PGRMC2, Progesterone receptor membrane component 2, Equus caballus [A0A3Q2I364]

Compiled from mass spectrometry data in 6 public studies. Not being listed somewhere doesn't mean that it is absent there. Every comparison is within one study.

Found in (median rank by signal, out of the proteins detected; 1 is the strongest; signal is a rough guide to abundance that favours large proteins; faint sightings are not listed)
* superficial digital flexor tendon | no. 610 of 4600 (1 study)
* common digital extensor tendon | no. 670 of 3800 (1 study)
* deep digital flexor tendon | no. 690 of 3900 (1 study)
* endometrium | no. 680 of 2000 (1 study)
* left atrium | no. 1300 of 3500 (2 studies, 500 to 2100)
* left ventricle | no. 1600 of 4500 (1 study)
* myofibroblasts | no. 1300 of 3200 (1 study)
* right atrium | no. 1800 of 4800 (1 study)
* right ventricle | no. 1800 of 4600 (1 study)
* articular cartilage | no. 1600 of 3000 (1 study)